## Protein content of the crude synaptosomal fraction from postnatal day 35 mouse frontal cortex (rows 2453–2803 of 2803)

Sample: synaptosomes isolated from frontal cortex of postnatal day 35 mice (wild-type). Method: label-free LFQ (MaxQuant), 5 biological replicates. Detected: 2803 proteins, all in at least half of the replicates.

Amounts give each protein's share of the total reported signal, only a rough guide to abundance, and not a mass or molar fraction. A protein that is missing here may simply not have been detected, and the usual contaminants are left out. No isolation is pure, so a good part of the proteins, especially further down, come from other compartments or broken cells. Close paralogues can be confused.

* Snx16 – Sorting nexin-16  22 ppm, detected in 4 of 5
* Tomm34 – Mitochondrial import receptor subunit TOM34  22 ppm, detected in 3 of 5
* Ddhd1 – Phospholipase DDHD1  22 ppm
* Plxna3 – Plexin-A3  22 ppm
* Tln1 – Talin-1  22 ppm
* Ankmy2 – Ankyrin repeat and MYND domain-containing protein 2  22 ppm
* Abcf2 – ATP-binding cassette sub-family F member 2  22 ppm
* Lnpep – Leucyl-cystinyl aminopeptidase  22 ppm, detected in 4 of 5
* Fkbp15 – FK506-binding protein 15  22 ppm, detected in 3 of 5
* Ccz1 – Vacuolar fusion protein CCZ1 homolog  22 ppm, detected in 4 of 5
* Sbds – Ribosome maturation protein SBDS  22 ppm
* Nt5c3a – Cytosolic 5'-nucleotidase 3A  22 ppm, detected in 4 of 5
* Ythdf3 – YTH domain-containing family protein 3  22 ppm
* Dip2c – Dip2c protein  22 ppm
* Abcf1 – ATP-binding cassette sub-family F member 1  22 ppm
* Rcn1 – Reticulocalbin-1  22 ppm, detected in 4 of 5
* Qrsl1 – Glutamyl-tRNA(Gln) amidotransferase subunit A, mitochondrial  21 ppm, detected in 4 of 5
* Ehbp1 – EH domain-binding protein 1  21 ppm, detected in 4 of 5
* Vps33b – Vacuolar protein sorting-associated protein 33B  21 ppm, detected in 4 of 5
* Jpt1 – Jupiter microtubule associated homolog 1  21 ppm, detected in 3 of 5
* Mrps11 – Small ribosomal subunit protein uS11m  21 ppm, detected in 4 of 5
* Ptpmt1 – Phosphatidylglycerophosphatase and protein-tyrosine phosphatase 1  21 ppm, detected in 4 of 5
* Ruvbl1 – RuvB-like 1  21 ppm
* Shtn1 – Shootin-1  21 ppm, detected in 4 of 5
* Llgl1 – Lethal(2) giant larvae protein homolog 1  21 ppm
* Sestd1 – SEC14 domain and spectrin repeat-containing protein 1  21 ppm
* Plcl1 – Inactive phospholipase C-like protein 1  21 ppm
* Copg1 – Coatomer subunit gamma-1  21 ppm
* Pag1 – Phosphoprotein associated with glycosphingolipid-enriched microdomains 1  21 ppm
* Clcn6 – H(+)/Cl(-) exchange transporter 6  21 ppm, detected in 4 of 5
* Dtx3 – Probable E3 ubiquitin-protein ligase DTX3  21 ppm, detected in 3 of 5
* Smarcal1 – SWI/SNF-related matrix-associated actin-dependent regulator of chromatin subfamily A-like protein 1  21 ppm, detected in 4 of 5
* Gclc – Glutamate--cysteine ligase catalytic subunit  21 ppm, detected in 4 of 5
* Hnrnpul1 – Heterogeneous nuclear ribonucleoprotein U-like protein 1  21 ppm, detected in 4 of 5
* Cntnap4 – Contactin-associated protein-like 4  21 ppm, detected in 3 of 5
* Mrpl19 – Large ribosomal subunit protein bL19m  21 ppm, detected in 4 of 5
* Ctnna1 – Catenin alpha-1  21 ppm
* Eml4 – Echinoderm microtubule-associated protein-like 4  21 ppm
* Prr36 – Proline rich 36  21 ppm
* Fsd1l – FSD1-like protein  21 ppm, detected in 4 of 5
* Api5 – Apoptosis inhibitor 5  21 ppm
* Xpnpep3 – Xaa-Pro aminopeptidase 3  21 ppm, detected in 4 of 5
* U2af1/U2af1l4 – Splicing factor U2AF 35 kDa subunit  21 ppm, detected in 4 of 5
* Emc10 – ER membrane protein complex subunit 10  21 ppm, detected in 3 of 5
* Ecsit – Evolutionarily conserved signaling intermediate in Toll pathway, mitochondrial  21 ppm, detected in 4 of 5
* Ecpas – Proteasome adapter and scaffold protein ECM29  21 ppm
* Wdr82 – WD repeat-containing protein 82  20 ppm
* Abl2 – Tyrosine-protein kinase ABL2  20 ppm, detected in 3 of 5
* Acss1 – Acetyl-coenzyme A synthetase 2-like, mitochondrial  20 ppm
* Lzic – Protein LZIC  20 ppm
* Trappc6b – Trafficking protein particle complex subunit 6B  20 ppm, detected in 3 of 5
* Naa25 – N-alpha-acetyltransferase 25, NatB auxiliary subunit  20 ppm
* Tbcb – Tubulin-folding cofactor B  20 ppm
* Ddx17 – Probable ATP-dependent RNA helicase DDX17  20 ppm
* Dhx9 – ATP-dependent RNA helicase A  20 ppm, detected in 4 of 5
* Btf3 – Transcription factor BTF3  20 ppm
* Sdk2 – Protein sidekick-2  20 ppm
* Rasgrf1 – Ras-specific guanine nucleotide-releasing factor 1  20 ppm, detected in 3 of 5
* Hnrnpll – Heterogeneous nuclear ribonucleoprotein L-like  20 ppm
* Mest – Mesoderm-specific transcript protein  20 ppm, detected in 4 of 5
* Tars2 – Threonine--tRNA ligase, mitochondrial  20 ppm, detected in 4 of 5
* Hspa13 – Heat shock 70 kDa protein 13  20 ppm, detected in 4 of 5
* Psip1 – PC4 and SFRS1-interacting protein  20 ppm
* Spta1 – Spectrin alpha chain, erythrocytic 1  20 ppm
* Plcg1 – 1-phosphatidylinositol 4,5-bisphosphate phosphodiesterase gamma-1  20 ppm
* Clic1 – Chloride intracellular channel protein 1  20 ppm
* Ankfy1 – Rabankyrin-5  20 ppm
* Rhot2 – Mitochondrial Rho GTPase 2  20 ppm, detected in 3 of 5
* Apool – MICOS complex subunit Mic27  20 ppm
* Tagln2 – Transgelin-2  20 ppm
* Ephb2 – Ephrin type-B receptor 2  20 ppm
* Chmp3 – Charged multivesicular body protein 3  20 ppm, detected in 3 of 5
* Srsf5 – Serine/arginine-rich splicing factor 5  20 ppm
* Aplp2 – Amyloid beta precursor like protein 2  20 ppm
* Bcar1 – Breast cancer anti-estrogen resistance protein 1  20 ppm, detected in 4 of 5
* Grm1 – Metabotropic glutamate receptor 1  19 ppm
* Mvb12b – Multivesicular body subunit 12B  19 ppm
* Mtss2 – Protein MTSS 2  19 ppm, detected in 3 of 5
* Stau2 – Double-stranded RNA-binding protein Staufen homolog 2  19 ppm, detected in 4 of 5
* Ttpal – Alpha-tocopherol transfer protein-like  19 ppm
* Zfyve1 – Zinc finger FYVE domain-containing protein 1  19 ppm, detected in 4 of 5
* Mycbp2 – E3 ubiquitin-protein ligase MYCBP2  19 ppm, detected in 4 of 5
* Mrpl13 – Large ribosomal subunit protein uL13m  19 ppm, detected in 3 of 5
* Csnk1a1 – Casein kinase I isoform alpha  19 ppm
* Dtd2 – D-aminoacyl-tRNA deacylase 2  19 ppm
* Nono – Non-POU domain-containing octamer-binding protein  19 ppm
* Habp4 – Intracellular hyaluronan-binding protein 4  19 ppm
* Elp3 – Elongator complex protein 3  19 ppm
* Mmab – Corrinoid adenosyltransferase MMAB  19 ppm, detected in 3 of 5
* Mrpl9 – Large ribosomal subunit protein bL9m  19 ppm, detected in 3 of 5
* Epb41l2 – Band 4.1-like protein 2  19 ppm, detected in 3 of 5
* Ruvbl2 – RuvB-like 2  19 ppm
* Ttll12 – Tubulin--tyrosine ligase-like protein 12  19 ppm
* Tmem63b – Mechanosensitive cation channel TMEM63B  19 ppm, detected in 4 of 5
* Uba2 – SUMO-activating enzyme subunit 2  19 ppm
* Mrpl16 – Large ribosomal subunit protein uL16m  19 ppm, detected in 3 of 5
* RO60 – RNA-binding protein Ro60  19 ppm
* Sarm1 – NAD(+) hydrolase SARM1  19 ppm
* Tenm2 – Teneurin-2  19 ppm
* Mrpl46 – Large ribosomal subunit protein mL46  19 ppm, detected in 3 of 5
* Hectd3 – E3 ubiquitin-protein ligase HECTD3  19 ppm, detected in 4 of 5
* Alyref – THO complex subunit 4  19 ppm, detected in 3 of 5
* Akt3 – RAC-gamma serine/threonine-protein kinase  19 ppm
* Slc25a44 – Solute carrier family 25 member 44  19 ppm, detected in 3 of 5
* Elp2 – Elongator complex protein 2  19 ppm, detected in 3 of 5
* Mrps24 – Small ribosomal subunit protein uS3m  19 ppm, detected in 4 of 5
* Snrk – SNF-related serine/threonine-protein kinase  19 ppm
* Birc6 – Dual E2 ubiquitin-conjugating enzyme/E3 ubiquitin-protein ligase BIRC6  19 ppm
* Cdh6 – Cadherin-6  19 ppm, detected in 4 of 5
* Cpt1c – Palmitoyl thioesterase CPT1C  19 ppm
* Nrdc – Nardilysin  18 ppm
* Hnrnph3 – Heterogeneous nuclear ribonucleoprotein H3  18 ppm
* Lamtor2 – Ragulator complex protein LAMTOR2  18 ppm, detected in 3 of 5
* Reps2 – RalBP1-associated Eps domain-containing protein 2  18 ppm, detected in 4 of 5
* Ctps1 – CTP synthase 1  18 ppm
* Arl1 – ADP-ribosylation factor-like protein 1  18 ppm, detected in 3 of 5
* Plxnc1 – Plexin-C1  18 ppm, detected in 4 of 5
* Mdga1 – MAM domain-containing glycosylphosphatidylinositol anchor protein 1  18 ppm, detected in 4 of 5
* Trim46 – Tripartite motif-containing protein 46  18 ppm
* Eif5b – Eukaryotic translation initiation factor 5B  18 ppm, detected in 3 of 5
* Slc25a51 – Mitochondrial nicotinamide adenine dinucleotide transporter SLC25A51  18 ppm, detected in 3 of 5
* Atpaf1 – ATP synthase mitochondrial F1 complex assembly factor 1  18 ppm, detected in 3 of 5
* Pum2 – Pumilio homolog 2  18 ppm, detected in 3 of 5
* Mrpl11 – Large ribosomal subunit protein uL11m  18 ppm
* Efnb3 – Ephrin-B3  18 ppm, detected in 4 of 5
* Rbbp7 – Histone-binding protein RBBP7  18 ppm, detected in 3 of 5
* Rims2 – Regulating synaptic membrane exocytosis protein 2  18 ppm, detected in 4 of 5
* Metap2 – Methionine aminopeptidase 2  18 ppm
* Efnb1 – Ephrin-B1  18 ppm
* Qki – KH domain-containing RNA-binding protein QKI  18 ppm, detected in 3 of 5
* Pin4 – Peptidyl-prolyl cis-trans isomerase NIMA-interacting 4  18 ppm, detected in 3 of 5
* Hpx – Hemopexin  18 ppm
* Npc2 – NPC intracellular cholesterol transporter 2  18 ppm, detected in 3 of 5
* Acp2 – Lysosomal acid phosphatase  18 ppm
* Naa15 – N-alpha-acetyltransferase 15, NatA auxiliary subunit  18 ppm
* Them6 – Protein THEM6  18 ppm, detected in 3 of 5
* Tbcd – Tubulin-specific chaperone D  18 ppm
* Dcakd – Dephospho-CoA kinase domain-containing protein  18 ppm
* Myo1b – Unconventional myosin-Ib  18 ppm
* Apex1 – DNA repair nuclease/redox regulator APEX1  18 ppm
* Wdr26 – WD repeat-containing protein 26  18 ppm, detected in 3 of 5
* Ppm1g – Protein phosphatase 1G  18 ppm
* Zc3h15 – Zinc finger CCCH domain-containing protein 15  18 ppm
* Hp1bp3 – Heterochromatin protein 1-binding protein 3  18 ppm, detected in 3 of 5
* Acap2 – Arf-GAP with coiled-coil, ANK repeat and PH domain-containing protein 2  18 ppm, detected in 3 of 5
* Lmnb1 – Lamin-B1  18 ppm
* Armcx3 – Armadillo repeat-containing X-linked protein 3  18 ppm, detected in 4 of 5
* Arhgap33 – Rho GTPase-activating protein 33  18 ppm, detected in 4 of 5
* Rps27l – Small ribosomal subunit protein eS27-like  18 ppm
* Tubg1/Tubg2 – Tubulin gamma-1 chain  18 ppm
* Isyna1 – Inositol-3-phosphate synthase 1  17 ppm
* Larp4b – La-related protein 4B  17 ppm, detected in 3 of 5
* Fubp1 – Far upstream element-binding protein 1  17 ppm
* Dcun1d3 – DCN1-like protein 3  17 ppm, detected in 3 of 5
* Lcp1 – Plastin-2  17 ppm, detected in 3 of 5
* Rasa1 – Ras GTPase-activating protein 1  17 ppm
* Pzp – Pregnancy zone protein  17 ppm
* Mrps30 – Large ribosomal subunit protein mL65  17 ppm, detected in 4 of 5
* Eif3m – Eukaryotic translation initiation factor 3 subunit M  17 ppm
* Tmsb4x – Thymosin beta-4  17 ppm, detected in 4 of 5
* Eif2a – Eukaryotic translation initiation factor 2A  17 ppm
* Cyp2d22 – Cytochrome P450  17 ppm
* Nrp1 – Neuropilin-1  17 ppm, detected in 4 of 5
* Pde4a – 3',5'-cyclic-AMP phosphodiesterase 4A  17 ppm, detected in 3 of 5
* Lsm14b – Protein LSM14 homolog B  17 ppm
* Anxa3 – Annexin A3  17 ppm, detected in 4 of 5
* Arvcf – Splicing regulator ARVCF  17 ppm
* Cc2d1a – Coiled-coil and C2 domain-containing protein 1A  17 ppm, detected in 3 of 5
* Dhx15 – ATP-dependent RNA helicase DHX15  17 ppm
* Retreg3 – Reticulophagy regulator 3  17 ppm
* Gtf2i – General transcription factor II-I  17 ppm
* Mtap – S-methyl-5'-thioadenosine phosphorylase  16 ppm, detected in 4 of 5
* Epha5 – Ephrin type-A receptor 5  16 ppm, detected in 4 of 5
* Sez6 – Seizure protein 6  16 ppm, detected in 3 of 5
* Clns1a – Methylosome subunit pICln  16 ppm, detected in 3 of 5
* Kcna4 – Potassium voltage-gated channel subfamily A member 4  16 ppm, detected in 3 of 5
* Tsc1 – Hamartin  16 ppm
* Golga2 – Golgin subfamily A member 2  16 ppm, detected in 4 of 5
* Fhl2 – Four and a half LIM domains protein 2  16 ppm, detected in 3 of 5
* Armc8 – Armadillo repeat-containing protein 8  16 ppm, detected in 3 of 5
* Wipf2 – WAS/WASL-interacting protein family member 2  16 ppm, detected in 3 of 5
* Ablim3 – Actin-binding LIM protein 3  16 ppm, detected in 3 of 5
* Golgb1 – Golgin B1  16 ppm, detected in 4 of 5
* Cspg4 – Chondroitin sulfate proteoglycan 4  16 ppm
* Vps39 – Vam6/Vps39-like protein  16 ppm
* Nudt21 – Cleavage and polyadenylation specificity factor subunit 5  16 ppm, detected in 4 of 5
* Atp2c1 – Calcium-transporting ATPase type 2C member 1  16 ppm, detected in 3 of 5
* Serpine2 – Glia-derived nexin  16 ppm
* Drg1 – Developmentally-regulated GTP-binding protein 1  16 ppm
* Tpm4 – Tropomyosin alpha-4 chain  16 ppm, detected in 4 of 5
* Nacad – NAC-alpha domain-containing protein 1  16 ppm
* Frmd4a – FERM domain-containing protein 4A  16 ppm
* Gns – N-acetylglucosamine-6-sulfatase  16 ppm, detected in 3 of 5
* Thrap3 – Thyroid hormone receptor-associated protein 3  16 ppm
* Hnrnpr – Heterogeneous nuclear ribonucleoprotein Q  16 ppm
* Cyp51a1 – Lanosterol 14-alpha demethylase  16 ppm
* Agrn – Agrin  16 ppm
* Epb42 – Protein 4.2  16 ppm, detected in 4 of 5
* Camlg – Guided entry of tail-anchored proteins factor CAMLG  15 ppm, detected in 4 of 5
* Tmcc2 – Transmembrane and coiled-coil domains protein 2  15 ppm
* Trim28 – Transcription intermediary factor 1-beta  15 ppm
* Eif2b4 – Translation initiation factor eIF2B subunit delta  15 ppm, detected in 4 of 5
* Selenbp2/Selenbp1 – Selenium-binding protein 2  15 ppm
* Mob1b/Mob1a – MOB kinase activator 1B  15 ppm, detected in 4 of 5
* Spryd7 – SPRY domain-containing protein 7  15 ppm, detected in 3 of 5
* Ranbp3 – Ran-binding protein 3  15 ppm
* Ilf2 – Interleukin enhancer-binding factor 2  15 ppm
* Usp10 – Ubiquitin carboxyl-terminal hydrolase 10  15 ppm
* Aldh1l2 – Mitochondrial 10-formyltetrahydrofolate dehydrogenase  15 ppm
* Rc3h2 – Roquin-2  15 ppm, detected in 3 of 5
* H1-4 – Histone H1.4  15 ppm
* Macroh2a1 – Core histone macro-H2A.1  15 ppm, detected in 3 of 5
* Flii – Protein flightless-1 homolog  15 ppm, detected in 4 of 5
* Gstm7/Gstm2 – Glutathione S-transferase Mu 7  15 ppm, detected in 3 of 5
* Gba1 – Lysosomal acid glucosylceramidase  15 ppm, detected in 3 of 5
* Vps25 – Vacuolar protein-sorting-associated protein 25  15 ppm, detected in 4 of 5
* Arhgap5 – Rho GTPase-activating protein 5  15 ppm, detected in 4 of 5
* Ptbp2 – Polypyrimidine tract-binding protein 2  15 ppm
* Insr – Insulin receptor  15 ppm, detected in 4 of 5
* Kif3a – Kinesin-like protein KIF3A  15 ppm, detected in 3 of 5
* Epb41 – Protein 4.1  15 ppm, detected in 4 of 5
* Snf8 – Vacuolar-sorting protein SNF8  15 ppm, detected in 3 of 5
* Rpl22l1 – Ribosomal protein eL22-like 1  15 ppm, detected in 4 of 5
* Anp32e – Acidic leucine-rich nuclear phosphoprotein 32 family member E  15 ppm
* Tamm41 – Phosphatidate cytidylyltransferase, mitochondrial  15 ppm, detected in 3 of 5
* Mrpl15 – Large ribosomal subunit protein uL15m  15 ppm, detected in 3 of 5
* Elavl3 – ELAV-like protein 3  14 ppm
* Psme2 – Proteasome activator complex subunit 2  14 ppm, detected in 4 of 5
* Lss – Lanosterol synthase  14 ppm
* Csk – Tyrosine-protein kinase CSK  14 ppm, detected in 4 of 5
* Ddx42 – ATP-dependent RNA helicase DDX42  14 ppm, detected in 3 of 5
* Anp32b – Acidic leucine-rich nuclear phosphoprotein 32 family member B  14 ppm, detected in 3 of 5
* Coq5 – 2-methoxy-6-polyprenyl-1,4-benzoquinol methylase, mitochondrial  14 ppm, detected in 3 of 5
* Elp1 – Elongator complex protein 1  14 ppm
* Cmbl – Carboxymethylenebutenolidase homolog  14 ppm, detected in 3 of 5
* Hcfc1 – Host cell factor 1  14 ppm
* Fut8 – Alpha-(1,6)-fucosyltransferase  14 ppm, detected in 3 of 5
* Abcg2 – Broad substrate specificity ATP-binding cassette transporter ABCG2  13 ppm
* Sephs1 – Selenide, water dikinase 1  13 ppm, detected in 3 of 5
* Metap1 – Methionine aminopeptidase 1  13 ppm, detected in 3 of 5
* Eipr1 – EARP and GARP complex-interacting protein 1  13 ppm, detected in 3 of 5
* Vps26c – Vacuolar protein sorting-associated protein 26C  13 ppm, detected in 3 of 5
* Fat3 – Protocadherin Fat 3  13 ppm, detected in 4 of 5
* RtcA – RNA 3'-terminal phosphate cyclase  13 ppm
* Rasgrp2 – RAS guanyl-releasing protein 2  13 ppm
* Naa35 – N-alpha-acetyltransferase 35, NatC auxiliary subunit  13 ppm, detected in 3 of 5
* Celsr2 – Cadherin EGF LAG seven-pass G-type receptor 2  13 ppm, detected in 3 of 5
* Hars2 – Histidine--tRNA ligase, mitochondrial  13 ppm
* Ccdc51 – Mitochondrial potassium channel  13 ppm, detected in 3 of 5
* Golga5 – Golgin subfamily A member 5  13 ppm, detected in 4 of 5
* Usp31 – Ubiquitin carboxyl-terminal hydrolase  13 ppm, detected in 3 of 5
* Impdh2 – Inosine-5'-monophosphate dehydrogenase 2  13 ppm
* Agps – Alkyldihydroxyacetonephosphate synthase, peroxisomal  13 ppm, detected in 4 of 5
* Ptprf – Receptor-type tyrosine-protein phosphatase F  13 ppm
* Sae1 – SUMO-activating enzyme subunit 1  13 ppm, detected in 4 of 5
* Edc4 – Enhancer of mRNA-decapping protein 4  13 ppm
* Gm2a – Ganglioside GM2 activator  13 ppm, detected in 4 of 5
* Mrpl20 – Large ribosomal subunit protein bL20m  13 ppm, detected in 4 of 5
* Islr2 – Immunoglobulin superfamily containing leucine-rich repeat protein 2  13 ppm
* Minpp1 – Multiple inositol polyphosphate phosphatase 1  13 ppm, detected in 4 of 5
* Anapc1 – Anaphase-promoting complex subunit 1  12 ppm, detected in 4 of 5
* Mrps15 – Small ribosomal subunit protein uS15m  12 ppm, detected in 3 of 5
* Ppp1r13b – Apoptosis-stimulating of p53 protein 1  12 ppm, detected in 3 of 5
* Arih2 – E3 ubiquitin-protein ligase ARIH2  12 ppm, detected in 3 of 5
* 2310061I04Rik – RIKEN cDNA 2310061I04 gene  12 ppm, detected in 4 of 5
* Sf3a1 – Splicing factor 3A subunit 1  12 ppm
* Hs2st1 – Heparan sulfate 2-O-sulfotransferase 1  12 ppm, detected in 3 of 5
* Usp15 – Ubiquitin carboxyl-terminal hydrolase 15  12 ppm, detected in 3 of 5
* Dhx30 – ATP-dependent RNA helicase DHX30  12 ppm
* H2az2/H2az1 – Histone H2A.V  12 ppm, detected in 4 of 5
* Apip – Methylthioribulose-1-phosphate dehydratase  12 ppm
* Fbxo22 – F-box only protein 22  12 ppm, detected in 3 of 5
* Bub3 – Mitotic checkpoint protein BUB3  12 ppm
* Asic1 – Acid-sensing ion channel 1  12 ppm, detected in 3 of 5
* Ctbp2 – C-terminal-binding protein 2  12 ppm, detected in 3 of 5
* Nmral1 – NmrA-like family domain-containing protein 1  12 ppm, detected in 3 of 5
* Abca5 – Cholesterol transporter ABCA5  11 ppm, detected in 3 of 5
* G3bp1 – Ras GTPase-activating protein-binding protein 1  11 ppm
* Galnt2 – Polypeptide N-acetylgalactosaminyltransferase 2  11 ppm, detected in 4 of 5
* Crot – Peroxisomal carnitine O-octanoyltransferase  11 ppm, detected in 3 of 5
* Nufip2 – FMR1-interacting protein NUFIP2  11 ppm
* Plpp6 – Polyisoprenoid diphosphate/phosphate phosphohydrolase PLPP6  11 ppm, detected in 3 of 5
* Lsm14a – Protein LSM14 homolog A  11 ppm, detected in 4 of 5
* Mcam – Cell surface glycoprotein MUC18  11 ppm, detected in 4 of 5
* Pfas – Phosphoribosylformylglycinamidine synthase  11 ppm, detected in 3 of 5
* Necab1 – N-terminal EF-hand calcium-binding protein 1  11 ppm, detected in 3 of 5
* Xpo5 – Exportin-5  11 ppm
* Spon1 – Spondin-1  11 ppm, detected in 3 of 5
* Sec23ip – SEC23-interacting protein  11 ppm, detected in 3 of 5
* Pbdc1 – Protein PBDC1  11 ppm, detected in 3 of 5
* Ythdf1 – YTH domain-containing family protein 1  11 ppm, detected in 3 of 5
* Cyth3 – Cytohesin-3  11 ppm, detected in 3 of 5
* Dock7 – Dedicator of cytokinesis protein 7  10 ppm
* Sec11a – Signal peptidase complex catalytic subunit SEC11A  10 ppm, detected in 4 of 5
* Gucy1a1 – Guanylate cyclase soluble subunit alpha-1  10 ppm, detected in 3 of 5
* Gfpt1 – Glutamine--fructose-6-phosphate aminotransferase [isomerizing] 1  10 ppm
* Ampd2 – AMP deaminase 2  10 ppm, detected in 3 of 5
* Rars2 – Probable arginine--tRNA ligase, mitochondrial  10 ppm, detected in 3 of 5
* Eftud2 – 116 kDa U5 small nuclear ribonucleoprotein component  10 ppm
* Plrg1 – Pleiotropic regulator 1  10 ppm
* Ufl1 – E3 UFM1-protein ligase 1  10 ppm, detected in 3 of 5
* Fads2 – Acyl-CoA 6-desaturase  10 ppm, detected in 3 of 5
* Rbm39 – RNA-binding protein 39  10 ppm
* Ppp1r12b – Protein phosphatase 1 regulatory subunit 12B  9.9 ppm, detected in 4 of 5
* Msn – Moesin  9.6 ppm, detected in 3 of 5
* Rbm14 – RNA-binding protein 14  9.5 ppm, detected in 3 of 5
* Ranbp2 – E3 SUMO-protein ligase RanBP2  9.5 ppm, detected in 3 of 5
* Pafah1b3 – Platelet-activating factor acetylhydrolase IB subunit alpha1  9.4 ppm
* Prrc2b – Protein PRRC2B  9.4 ppm, detected in 3 of 5
* Snrnp200 – U5 small nuclear ribonucleoprotein 200 kDa helicase  9.3 ppm, detected in 3 of 5
* Zc3h7b – Zinc finger CCCH type containing 7B  9.2 ppm, detected in 3 of 5
* Prpf8 – Pre-mRNA-processing-splicing factor 8  9.1 ppm, detected in 3 of 5
* Dcps – m7GpppX diphosphatase  9.1 ppm
* Smarcc2 – SWI/SNF complex subunit SMARCC2  9 ppm, detected in 4 of 5
* Prkra – Interferon-inducible double-stranded RNA-dependent protein kinase activator A  9 ppm
* Mfsd6 – Major facilitator superfamily domain-containing protein 6  8.8 ppm, detected in 3 of 5
* Fnta – Protein farnesyltransferase/geranylgeranyltransferase type-1 subunit alpha  8.8 ppm, detected in 3 of 5
* Fam8a1 – Family with sequence similarity 8, member A1  8.8 ppm, detected in 3 of 5
* Parp1 – Poly [ADP-ribose] polymerase 1  8.4 ppm, detected in 3 of 5
* Mast1 – Microtubule-associated serine/threonine-protein kinase 1  8.3 ppm, detected in 3 of 5
* Serpinh1 – Serpin H1  7.9 ppm
* Tmpo – Lamina-associated polypeptide 2, isoforms beta/delta/epsilon/gamma  7.9 ppm, detected in 4 of 5
* Ccar2 – Cell cycle and apoptosis regulator protein 2  7.7 ppm
* Cobl – Protein cordon-bleu  7.5 ppm, detected in 3 of 5
* Fam117b – Protein FAM117B  7.4 ppm, detected in 4 of 5
* Mfn1 – Mitofusin-1  7.4 ppm, detected in 3 of 5
* Iqgap2 – Ras GTPase-activating-like protein IQGAP2  7.3 ppm, detected in 3 of 5
* Podxl2 – Podocalyxin-like protein 2  7.1 ppm, detected in 3 of 5
* Clpx – ATP-dependent clpX-like chaperone, mitochondrial  7.1 ppm
* Mrps31 – Small ribosomal subunit protein mS31  7 ppm, detected in 3 of 5
* Tbc1d13 – TBC1 domain family member 13  7 ppm, detected in 3 of 5
* Cnot1 – CCR4-NOT transcription complex subunit 1  6.8 ppm
* Zfr – Zinc finger RNA-binding protein  6.8 ppm, detected in 3 of 5
* Scrib – Protein scribble homolog  6.7 ppm
* Zdhhc8 – Palmitoyltransferase ZDHHC8  6.6 ppm, detected in 3 of 5
* Itga6 – Integrin alpha-6  6.3 ppm, detected in 4 of 5
* Ttc3 – E3 ubiquitin-protein ligase TTC3  5.7 ppm, detected in 3 of 5
* Acap3 – Arf-GAP with coiled-coil, ANK repeat and PH domain-containing protein  5.5 ppm, detected in 3 of 5
* Ogfrl1 – Opioid growth factor receptor-like protein 1  5.4 ppm, detected in 4 of 5
* Tdrd3 – Tudor domain-containing protein 3  5.4 ppm
* Dhx36 – ATP-dependent DNA/RNA helicase DHX36  5.3 ppm, detected in 4 of 5
* Rem2 – GTP-binding protein REM 2  4.9 ppm, detected in 4 of 5
* Gcn1 – Stalled ribosome sensor GCN1  4.9 ppm
* Hmgb2 – High mobility group protein B2  4.4 ppm, detected in 3 of 5
* Lyar – Cell growth-regulating nucleolar protein  4.1 ppm, detected in 4 of 5
* Casp3 – Caspase-3  3.4 ppm, detected in 3 of 5
* Dcc – Netrin receptor DCC  3.1 ppm
* Ptk7 – Inactive tyrosine-protein kinase 7  3 ppm, detected in 4 of 5
* Flna – Filamin-A  2.3 ppm
* Cad – Multifunctional protein CAD  2.1 ppm
* Igsf3 – Immunoglobulin superfamily member 3  1.2 ppm, detected in 3 of 5